Ppp1r12b, Protein phosphatase 1 regulatory subunit in Rattus norvegicus

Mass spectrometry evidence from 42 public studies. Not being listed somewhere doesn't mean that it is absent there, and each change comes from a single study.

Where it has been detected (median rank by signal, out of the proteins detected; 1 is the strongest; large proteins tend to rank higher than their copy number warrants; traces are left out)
* right ventricle; #620 of 5300 (1 study)
* heart left ventricle; #490 of 3300 (5 studies, 170 to 870)
* heart; #570 of 4200 (9 studies, middle half 360 to 730)
* cardiomyocytes; #670 of 4700 (2 studies, 550 to 780)
* left atrium; #760 of 5600 (1 study)
* left ventricle; #740 of 5400 (1 study)
* right atrium; #810 of 5700 (1 study)
* atrial cardiomyocytes; #970 of 4400 (1 study)
* colon; #630 of 1800 (1 study)
* primitive heart tube; #2200 of 7100 (1 study)
* skeletal muscle; #1600 of 3400 (1 study)
* medial prefrontal cortex; #1900 of 4500 (1 study)
* nucleus accumbens; #2400 of 5900 (2 studies, 2000 to 2900)
* frontal cortex; #2700 of 6700 (1 study)
* brain; #2500 of 5700 (2 studies, 860 to 4200)
* cerebellum molecular layer; #2600 of 5100 (1 study)
* cerebral cortex; #2300 of 3900 (1 study)
* hippocampus; #2800 of 5600 (5 studies, 2500 to 4700)
* medial amygdala; #2800 of 4500 (1 study)
* cerebellar white matter; #3000 of 4900 (1 study)
* kidney; #4200 of 7600 (2 studies, 4000 to 4400)
* neurointermediate lobe of pituitary; #4300 of 7300 (2 studies, 4100 to 4500)
* heart primordium; #5000 of 7200 (1 study)
* INS-1E cells; #6100 of 10000 (1 study)

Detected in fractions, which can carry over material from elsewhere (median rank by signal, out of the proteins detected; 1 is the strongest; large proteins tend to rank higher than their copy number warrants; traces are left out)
* INS-1E cells, nucleus; #2400 of 9300 (1 study)

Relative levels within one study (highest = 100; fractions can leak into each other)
* skeletal muscle 100, testis 10
* fractions of INS-1E cells: nucleus 100, whole 14, membranes 12, cytoplasm 9

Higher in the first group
* 15 days vs day of myocardial infarction, untreated [heart tissue of rats]: 1.7x (n=3)
* 7-day myotubes vs undifferentiated myoblasts [membrane-enriched fraction of rat L6 myoblast cell line differentiated into myotubes]: 1.9x (n=3)

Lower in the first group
* Tbx18 transduction vs GFP transduction [neonatal rat ventricular myocytes in culture]: 1.8x (n=5)

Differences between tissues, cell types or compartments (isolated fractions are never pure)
* defect callus with scaffold vs contralateral bone, diabetic rats, 21 days [femoral bone tissue of rats]: 2.5x higher (n=4)
* nucleus vs total lysate [Rattus norvegicus INS-1E cells]: 6.4x higher (n=3)
* right atrium vs right ventricle [heart tissue of rats]: 1.5x lower (n=3)
* leg muscle vs kidney [Rattus norvegicus]: quantified only in leg muscle (n=4)

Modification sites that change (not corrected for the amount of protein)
* S502 phosphorylation (D3ZIC4): DNP vs untreated [differentiated rat L6 myotubes]: 3.3x higher (n=4)
* S502 phosphorylation (D3ZIC4): hyperosmotic stress vs untreated [differentiated rat L6 myotubes]: 3.3x higher (n=3)
* S505 phosphorylation (D3ZIC4): DNP vs untreated [differentiated rat L6 myotubes]: 3.8x higher (n=4)
* S505 phosphorylation (D3ZIC4): hyperosmotic stress vs untreated [differentiated rat L6 myotubes]: 3.3x higher (n=3)
* S709 phosphorylation (D3ZIC4): DNP vs untreated [differentiated rat L6 myotubes]: 4.3x lower (n=4)
* S709 phosphorylation (D3ZIC4): aripiprazole vs untreated [differentiated rat L6 myotubes]: 2.5x lower (n=4)
* S709 phosphorylation (D3ZIC4): thapsigargin vs untreated [differentiated rat L6 myotubes]: 1.7x higher (n=4)
* S733 phosphorylation (D3ZIC4): cyclosporine A (3 days) vs saline vehicle [kidney of Wistar rats]: 2.8x higher (n=4)
* S834 phosphorylation (D3ZIC4): thapsigargin vs untreated [differentiated rat L6 myotubes]: quantified only in thapsigargin (n=4)
* S834 phosphorylation (D3ZIC4): TPA vs untreated [differentiated rat L6 myotubes]: 2.7x higher (n=3)
* S837 phosphorylation (D3ZIC4): thapsigargin vs untreated [differentiated rat L6 myotubes]: quantified only in thapsigargin (n=4)
* T504 phosphorylation (D3ZIC4): hyperosmotic stress vs untreated [differentiated rat L6 myotubes]: 3.7x higher (n=3)